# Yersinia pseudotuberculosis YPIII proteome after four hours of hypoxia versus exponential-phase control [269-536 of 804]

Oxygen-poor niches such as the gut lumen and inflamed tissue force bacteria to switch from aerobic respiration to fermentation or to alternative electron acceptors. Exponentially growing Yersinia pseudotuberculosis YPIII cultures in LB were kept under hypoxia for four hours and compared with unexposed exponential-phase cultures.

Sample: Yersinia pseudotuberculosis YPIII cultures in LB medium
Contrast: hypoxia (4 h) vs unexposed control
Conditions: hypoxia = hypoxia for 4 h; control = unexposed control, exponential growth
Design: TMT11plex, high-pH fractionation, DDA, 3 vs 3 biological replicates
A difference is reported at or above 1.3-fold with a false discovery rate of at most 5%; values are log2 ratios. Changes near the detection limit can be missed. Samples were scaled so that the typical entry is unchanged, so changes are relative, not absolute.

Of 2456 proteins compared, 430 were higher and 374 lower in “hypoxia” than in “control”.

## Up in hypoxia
YPK_1799 (ABC transporter related): +1.1, 3/3 agree; ghrB (Glyoxylate/hydroxypyruvate reductase B): +1.1, 3/3 agree; deoD (Purine nucleoside phosphorylase DeoD-type): +1.1, 3/3 agree; YPK_2136 (Pyruvate kinase): +1.1, 3/3 agree; YPK_0547 (DUF883 domain-containing protein): +1.1, 3/3 agree; YPK_0120 (Universal stress protein): +1.1, 3/3 agree; YPK_0973 (Beta-galactosidase): +1.1, 3/3 agree; YPK_3950 (Uridine phosphorylase): +1.1, 3/3 agree; YPK_3398 (Carbohydrate uptake ABC transporter 2 (CUT2) family, periplasmic carbohydrate-binding protein): +1.1, 3/3 agree; YPK_1575 (Gluconokinase): +1.1, 2/2 agree; YPK_2413 (Short-chain dehydrogenase/reductase SDR): +1.1, 3/3 agree; YPK_1146 (PTS system N,N'-diacetylchitobiose-specific EIIA component): +1.1, 3/3 agree; uxaC (Uronate isomerase): +1.1, 3/3 agree; YPK_2998 (N-acetylglucosamine-6-phosphate deacetylase): +1.1, 3/3 agree; YPK_1591: +1.1, 3/3 agree; YPK_0564 (Acid-resistance membrane protein): +1.1, 3/3 agree; YPK_3938 (Delta-aminolevulinic acid dehydratase): +1.1, 3/3 agree; ppnP (Pyrimidine/purine nucleoside phosphorylase): +1.1, 3/3 agree.
YPK_3269 (Glutathione hydrolase proenzyme): +1.1, 3/3 agree; YPK_3788 (Acyl-CoA dehydrogenase domain protein): +1.1, 3/3 agree; YPK_1648 (CRISPR-associated protein, Csy3 family): +1.0, 3/3 agree; YPK_1062 (UPF0325 protein YPK_1062): +1.0, 3/3 agree; YPK_1732 (3-deoxy-D-manno-oct-2-ulosonic acid (Kdo) hydroxylase): +1.0, 3/3 agree; YPK_2204 (Ribose/galactose isomerase): +1.0, 3/3 agree; YPK_1649 (CRISPR-associated protein, Csy4 family): +1.0, 3/3 agree; YPK_3357 (Phospho-2-dehydro-3-deoxyheptonate aldolase): +1.0, 3/3 agree; YPK_0096 (Pectate lyase): +1.0, 3/3 agree; YPK_0998 (Outer membrane autotransporter barrel domain protein): +1.0, 3/3 agree; YPK_0697 (Fimbrial protein): +1.0, 3/3 agree; YPK_0130 (PfkB domain protein): +1.0, 3/3 agree; YPK_2199 (Uncharacterized protein): +1.0, 3/3 agree; YPK_2996 (PTS system, N-acetylglucosamine-specific IIBC subunit): +1.0, 3/3 agree; YPK_0972 (Arabinogalactan endo-beta-1,4-galactanase): +1.0, 3/3 agree; YPK_0566 (PPM-type phosphatase domain-containing protein): +1.0, 3/3 agree; YPK_1156 (histidine kinase): +1.0, 3/3 agree; YPK_2466 (PTS system, mannose/fructose/sorbose family, IID subunit): +1.0, 3/3 agree.
tpiA (Triosephosphate isomerase): +1.0, 3/3 agree; YPK_0151 (Alpha-1,4 glucan phosphorylase): +1.0, 3/3 agree; lacZ (Beta-galactosidase): +1.0, 3/3 agree; YPK_2168 (ABC transporter related): +1.0, 3/3 agree; YPK_2171 (Extracellular solute-binding protein family 1): +1.0, 3/3 agree; YPK_0127 (Periplasmic binding protein/LacI transcriptional regulator): +1.0, 3/3 agree; YPK_0736 (17 kDa surface antigen): +0.9, 3/3 agree; YPK_3412 (Arogenate dehydratase): +0.9, 3/3 agree; YPK_4004 (TIM-barrel domain-containing protein): +0.9, 3/3 agree; YPK_0382 (Maltose operon periplasmic): +0.9, 3/3 agree; YPK_1884 (YjbD family (DUF3811)): +0.9, 3/3 agree; YPK_0016 (Alpha amylase catalytic region): +0.9, 3/3 agree; YPK_3985 (P-type Zn(2+) transporter): +0.9, 3/3 agree; YPK_0994 (D-tagatose-1,6-bisphosphate aldolase subunit GatZ): +0.9, 3/3 agree; YPK_1918 (D-isomer specific 2-hydroxyacid dehydrogenase NAD-binding): +0.9, 3/3 agree; YPK_3529 (Catabolite repressor/activator): +0.9, 3/3 agree; YPK_3946 (DNA recombination protein RmuC): +0.9, 3/3 agree; cdiI (Immunity protein CdiI-YPIII): +0.9, 3/3 agree.
miaB (tRNA-2-methylthio-N(6)-dimethylallyladenosine synthase): +0.9, 3/3 agree; YPK_1997 (Monosaccharide-transporting ATPase): +0.9, 3/3 agree; YPK_1924: +0.9, 3/3 agree; murQ (N-acetylmuramic acid 6-phosphate etherase): +0.9, 3/3 agree; YPK_4075 (Inner membrane protein): +0.9, 3/3 agree; YPK_0162 (4-alpha-glucanotransferase): +0.9, 3/3 agree; YPK_0970 (Binding-protein-dependent transport systems inner membrane component): +0.9, 3/3 agree; YPK_1883 (Glutathione S-transferase domain): +0.9, 3/3 agree; YPK_1733 (Transcriptional regulator, AsnC family): +0.9, 3/3 agree; menD (2-succinyl-5-enolpyruvyl-6-hydroxy-3-cyclohexene-1-carboxylate synthase): +0.9, 3/3 agree; YPK_1594 (Glycosyl transferase family 3): +0.9, 3/3 agree; YPK_0565 (Putative kinase protein): +0.8, 3/3 agree; rhaR (HTH-type transcriptional activator RhaR): +0.8, 3/3 agree; YPK_1792 (Oligogalacturonide lyase): +0.8, 3/3 agree; YPK_4145: +0.8, 3/3 agree; YPK_0658 (Esterase YqiA): +0.8, 3/3 agree; YPK_0387 (Type VI secretion protein, EvpB/VC_A0108 family): +0.8, 3/3 agree; YPK_3031 (Cold shock-like protein CspB): +0.8, 3/3 agree.
YPK_2708 (Putative lipoprotein): +0.8, 3/3 agree; deoA (Thymidine phosphorylase): +0.8, 3/3 agree; YPK_0986 (Glycosyl hydrolase family 88): +0.8, 3/3 agree; YPK_1803 (2-dehydro-3-deoxy-D-gluconate 5-dehydrogenase): +0.8, 3/3 agree; YPK_3402 (L-ribulose-5-phosphate 3-epimerase): +0.8, 3/3 agree; YPK_3271 (Alpha amylase catalytic region): +0.8, 3/3 agree; YPK_0141: +0.8, 3/3 agree; YPK_0968 (Maltodextrin-binding protein): +0.8, 3/3 agree; YPK_3343 (GCN5-related N-acetyltransferase): +0.8, 3/3 agree; YPK_3165 (Copper-exporting P-type ATPase): +0.8, 3/3 agree; dapD (2,3,4,5-tetrahydropyridine-2,6-dicarboxylate N-succinyltransferase): +0.8, 3/3 agree; YPK_1731 (Selenoprotein ydfZ): +0.8, 3/3 agree; ilvC (Ketol-acid reductoisomerase (NADP(+))): +0.8, 3/3 agree; YPK_3958 (Glycerophosphodiester phosphodiesterase): +0.8, 3/3 agree; tdh (L-threonine 3-dehydrogenase): +0.8, 3/3 agree; YPK_0256 (Alpha/beta hydrolase fold): +0.8, 3/3 agree; YPK_1798 (Extracellular solute-binding protein family 1): +0.8, 3/3 agree; YPK_2464 (PTS system mannose-specific EIIAB component): +0.8, 3/3 agree.
YPK_3776 (2',3'-cyclic-nucleotide 2'-phosphodiesterase/3'-nucleotidase): +0.8, 3/3 agree; YPK_2804 (Uncharacterized protein): +0.8, 3/3 agree; YPK_0996 (Sulfatase): +0.8, 3/3 agree; YPK_4133 (histidine kinase): +0.7, 3/3 agree; YPK_0671 (cysteine-S-conjugate beta-lyase): +0.7, 3/3 agree; YPK_3495 (Signaling modulator of AmpD, AmpE): +0.7, 3/3 agree; YPK_0999 (Oligogalacturonate-specific porin): +0.7, 3/3 agree; YPK_2197 (HEAT repeat domain-containing protein): +0.7, 3/3 agree; YPK_0393 (Type VI secretion protein, VC_A0114 family): +0.7, 3/3 agree; YPK_1863 (Superoxide dismutase): +0.7, 3/3 agree; YPK_1192: +0.7, 3/3 agree; YPK_1501 (Cytochrome c-type biogenesis protein CcmF): +0.7, 3/3 agree; YPK_1064: +0.7, 3/3 agree; YPK_0585 (Glycoamylase-like domain-containing protein): +0.7, 3/3 agree; YPK_2354: +0.7, 3/3 agree; glgA (Glycogen synthase): +0.7, 3/3 agree; YPK_1742 (Methyl-accepting chemotaxis sensory transducer): +0.7, 3/3 agree; YPK_3705 (Alginate lyase domain-containing protein): +0.7, 3/3 agree.
YPK_1910 (BD-FAE-like domain-containing protein): +0.7, 3/3 agree; YPK_1542 (NAD-dependent epimerase/dehydratase): +0.7, 3/3 agree; YPK_1441 (Aldo/keto reductase): +0.7, 3/3 agree; YPK_3014 (Zinc ribbon-containing protein): +0.7, 3/3 agree; YPK_2035 (Protein yciN): +0.7, 3/3 agree; YPK_0581 (Immunity protein 63 domain-containing protein): +0.7, 3/3 agree; YPK_2096 (Glyceraldehyde-3-phosphate dehydrogenase): +0.7, 3/3 agree; YPK_0570 (von Willebrand factor type A): +0.7, 3/3 agree; YPK_2733 (Glutaredoxin, GrxA family): +0.7, 3/3 agree; YPK_2019 (Transaldolase): +0.7, 3/3 agree; YPK_3332 (Amidohydrolase, AtzE family): +0.7, 3/3 agree; YPK_2054 (Thioesterase superfamily protein): +0.7, 3/3 agree; YPK_0997 (Chondroitin sulfate ABC lyase): +0.7, 3/3 agree; YPK_0101 (2-dehydro-3-deoxygluconokinase): +0.6, 3/3 agree; YPK_2493 (Alpha-galactosidase): +0.6, 3/3 agree; YPK_0587 (Glycosyl hydrolase 36 catalytic domain-containing protein): +0.6, 3/3 agree; YPK_2309 (Flagella biosynthesis regulator): +0.6, 3/3 agree; YPK_2709 (Chorismate mutase): +0.6, 3/3 agree.
YPK_2683 (Replication-associated recombination protein A): +0.6, 3/3 agree; uxuA (Mannonate dehydratase): +0.6, 3/3 agree; YPK_0386 (Type VI secretion protein, VC_A0107 family): +0.6, 3/3 agree; YPK_2949 (Phospho-2-dehydro-3-deoxyheptonate aldolase): +0.6, 3/3 agree; YPK_0486 (Succinic semialdehyde dehydrogenase): +0.6, 3/3 agree; YPK_0416 (D-ribose pyranase): +0.6, 3/3 agree; YPK_3873 (Stress protein): +0.6, 3/3 agree; kduI (4-deoxy-L-threo-5-hexosulose-uronate ketol-isomerase): +0.6, 3/3 agree.

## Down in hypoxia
YPK_0365 (Isocitrate lyase): -0.6, 3/3 agree; YPK_3224: -0.6, 2/2 agree; clpS (ATP-dependent Clp protease adapter protein ClpS): -0.6, 3/3 agree; YPK_RS19035: -0.6, 3/3 agree; PIBX086: -0.6, 3/3 agree; rpsH (Small ribosomal subunit protein uS8): -0.6, 3/3 agree; PIBX043: -0.6, 3/3 agree; YPK_2357 (DUF2594 family protein): -0.6, 3/3 agree; YPK_2469 (TonB-dependent siderophore receptor): -0.6, 3/3 agree; YPK_2055 (Protein TonB): -0.6, 3/3 agree; YPK_0453: -0.6, 3/3 agree; rplY (Large ribosomal subunit protein bL25): -0.6, 3/3 agree; rpsM (Small ribosomal subunit protein uS13): -0.6, 3/3 agree; YPK_2668 (30S ribosomal protein S1): -0.6, 3/3 agree; YPK_0009 (WD40 domain protein beta Propeller): -0.6, 3/3 agree; actP (Cation/acetate symporter ActP): -0.6, 3/3 agree; rplJ (Large ribosomal subunit protein uL10): -0.6, 3/3 agree; YPK_3409 (TonB-dependent receptor): -0.6, 3/3 agree; YPK_2400 (Flagellar motor switch protein FliN): -0.6, 3/3 agree; YPK_3561 (Type VI secretion protein, VC_A0110 family): -0.6, 3/3 agree; YPK_0816 (Periplasmic binding protein): -0.6, 3/3 agree; YPK_2762 (PTS system, fructose subfamily, IIC subunit): -0.6, 3/3 agree; YPK_0078 (Aromatic amino acid transport protein AroP): -0.6, 3/3 agree; YPK_3512: -0.6, 3/3 agree; YPK_3656 (Glycoprotein/receptor): -0.6, 3/3 agree; rplQ (Large ribosomal subunit protein bL17): -0.6, 3/3 agree; YPK_3921: -0.6, 3/3 agree; YPK_3360 (Salt-induced outer membrane protein): -0.6, 3/3 agree; YPK_3634: -0.6, 3/3 agree; rpmF (Large ribosomal subunit protein bL32): -0.6, 3/3 agree.
YPK_1538 (Cationic amino acid ABC transporter, periplasmic binding protein): -0.6, 3/3 agree; YPK_4188: -0.6, 3/3 agree; YPK_3890 (Haemin-degrading family protein): -0.6, 3/3 agree; rlmE (Ribosomal RNA large subunit methyltransferase E): -0.6, 3/3 agree; rplS (Large ribosomal subunit protein bL19): -0.6, 3/3 agree; YPK_4233 (Phosphate transport system permease protein PstA): -0.6, 3/3 agree; iscA (Iron-binding protein IscA): -0.6, 3/3 agree; metK (S-adenosylmethionine synthase): -0.6, 3/3 agree; YPK_0072 (Phosphoribosylglycinamide synthetase): -0.6, 2/2 agree; YPK_2106 (Bcr/CflA family efflux transporter): -0.6, 3/3 agree; YPK_1821 (Translation initiation factor IF-3): -0.6, 3/3 agree; rpmA (Large ribosomal subunit protein bL27): -0.6, 3/3 agree; YPK_3461 (Periplasmic binding protein): -0.6, 3/3 agree; YPK_2176 (SirB1 protein): -0.6, 3/3 agree; YPK_1377 (ABC transporter related): -0.6, 3/3 agree; YPK_0438 (Phytase-like domain-containing protein): -0.6, 3/3 agree; tsf (Elongation factor Ts): -0.6, 3/3 agree; YPK_1606 (Outer membrane protein X): -0.6, 3/3 agree; YPK_0300: -0.6, 3/3 agree; betB (Betaine aldehyde dehydrogenase): -0.6, 3/3 agree; YPK_0071 (Periplasmic binding protein): -0.6, 3/3 agree; YPK_3490 (Acetyltransferase component of pyruvate dehydrogenase complex): -0.6, 3/3 agree; YPK_3069 (Pseudouridine synthase): -0.6, 3/3 agree; dnaJ (Chaperone protein DnaJ): -0.5, 3/3 agree; YPK_2382 (Flagellar hook-associated protein 2): -0.5, 3/3 agree; YPK_3889 (TonB-dependent heme/hemoglobin receptor family protein): -0.5, 3/3 agree; YPK_0634: -0.5, 3/3 agree; YPK_0116 (oligopeptidase A): -0.5, 3/3 agree; YPK_0841 (Deoxyribonuclease I): -0.5, 3/3 agree; YPK_1167 (Allophanate hydrolase subunit 1): -0.5, 3/3 agree.
YPK_4000 (Medium/long-chain acyl-CoA thioesterase YigI): -0.5, 3/3 agree; YPK_0069 (Transport system permease protein): -0.5, 3/3 agree; YPK_2383 (Flagellar secretion chaperone FliS): -0.5, 3/3 agree; thiI (tRNA sulfurtransferase): -0.5, 3/3 agree; YPK_2398 (Flagellar protein FliL): -0.5, 3/3 agree; rpsP (Small ribosomal subunit protein bS16): -0.5, 3/3 agree; YPK_2401 (Flagellar protein): -0.5, 3/3 agree; rpsN (Small ribosomal subunit protein uS14): -0.5, 3/3 agree; YPK_3138 (Uncharacterized protein): -0.5, 2/2 agree; YPK_3934: -0.5, 3/3 agree; dnaK (Chaperone protein DnaK): -0.5, 3/3 agree; YPK_1678 (Pseudouridine synthase): -0.5, 3/3 agree; clpX (ATP-dependent Clp protease ATP-binding subunit ClpX): -0.5, 3/3 agree; YPK_1170 (DUF969 domain-containing protein): -0.5, 3/3 agree; YPK_1541 (ABC transporter related): -0.5, 3/3 agree; bioF (8-amino-7-oxononanoate synthase): -0.5, 3/3 agree; YPK_1117 (Ribonucleoside-diphosphate reductase): -0.5, 3/3 agree; YPK_4248: -0.5, 3/3 agree; trmD (tRNA (guanine-N(1)-)-methyltransferase): -0.5, 3/3 agree; YPK_1974 (Aldehyde Dehydrogenase): -0.5, 3/3 agree; fadB (Fatty acid oxidation complex subunit alpha): -0.5, 3/3 agree; YPK_1866 (Glutaredoxin): -0.5, 3/3 agree; tig (Trigger factor): -0.5, 3/3 agree; rpsT (Small ribosomal subunit protein bS20): -0.5, 3/3 agree; YPK_1273 (Inositol-1-monophosphatase): -0.5, 3/3 agree; YPK_1089 (Peptidyl-tRNA hydrolase ArfB): -0.5, 3/3 agree; YPK_2829 (Transcriptional regulator, XRE family): -0.5, 3/3 agree; efp (Elongation factor P): -0.5, 3/3 agree; astD (N-succinylglutamate 5-semialdehyde dehydrogenase): -0.5, 3/3 agree; YPK_3232: -0.5, 3/3 agree.
YPK_4135: -0.5, 3/3 agree; fusA (Elongation factor G): -0.5, 3/3 agree; YPK_2887: -0.5, 3/3 agree; YPK_1221 (Transcriptional regulator, XRE family): -0.5, 3/3 agree; YPK_2039 (Pseudouridine synthase): -0.5, 3/3 agree; YPK_1963 (Periplasmic binding protein/LacI transcriptional regulator): -0.5, 3/3 agree; glpE (Thiosulfate sulfurtransferase GlpE): -0.5, 3/3 agree; YPK_1841 (Phospho-2-dehydro-3-deoxyheptonate aldolase): -0.5, 3/3 agree; YPK_0308: -0.5, 3/3 agree; YPK_3195: -0.5, 3/3 agree; YPK_2634: -0.5, 3/3 agree; obg (GTPase Obg): -0.5, 3/3 agree; sufS (Cysteine desulfurase): -0.5, 3/3 agree; YPK_0035 (Superoxide dismutase): -0.5, 3/3 agree; YPK_3425: -0.5, 3/3 agree; rnfC (Ion-translocating oxidoreductase complex subunit C): -0.5, 3/3 agree; katG (Catalase-peroxidase): -0.5, 3/3 agree; YPK_2833 (Methyl-accepting chemotaxis sensory transducer with Cache sensor): -0.5, 3/3 agree; YPK_0303: -0.5, 3/3 agree; YPK_2067 (Oligopeptide/dipeptide ABC transporter, ATPase subunit): -0.5, 3/3 agree; YPK_0356: -0.5, 3/3 agree; YPK_3276 (Phosphate regulon transcriptional regulatory protein PhoB): -0.5, 3/3 agree; YPK_1641 (Mechanosensing system component YbdG): -0.5, 3/3 agree; YPK_2407 (PfkB domain protein): -0.5, 3/3 agree; YPK_2385 (Transcriptional regulator, AraC family): -0.5, 3/3 agree; YPK_1954 (Virulence factor): -0.5, 3/3 agree; guaA (GMP synthase [glutamine-hydrolyzing]): -0.5, 3/3 agree; YPK_2618 (Sulfurtransferase): -0.5, 3/3 agree; bioB (Biotin synthase): -0.5, 3/3 agree; YPK_3012 (Glutamate/aspartate import permease protein GltK): -0.5, 3/3 agree.
YPK_3422 (Sugar-phosphate isomerase, RpiB/LacA/LacB family): -0.5, 3/3 agree; tgt (Queuine tRNA-ribosyltransferase): -0.5, 3/3 agree; PIBX066: -0.5, 3/3 agree; YPK_3049 (methylmalonate-semialdehyde dehydrogenase (CoA acylating)): -0.5, 3/3 agree; YPK_3974 (Extracellular ligand-binding receptor): -0.5, 3/3 agree; aroK (Shikimate kinase 1): -0.5, 3/3 agree; rhlB (ATP-dependent RNA helicase RhlB): -0.5, 3/3 agree; YPK_1096 (D-methionine ABC transporter, ATPase subunit): -0.5, 3/3 agree; rimP (Ribosome maturation factor RimP): -0.5, 3/3 agree; YPK_2544 (IucA/IucC family protein): -0.5, 3/3 agree; YPK_3621: -0.5, 3/3 agree; YPK_2393 (Flagellar assembly protein FliH): -0.5, 3/3 agree; proQ (RNA chaperone ProQ): -0.5, 3/3 agree; YPK_0080 (Sulfatase): -0.5, 3/3 agree.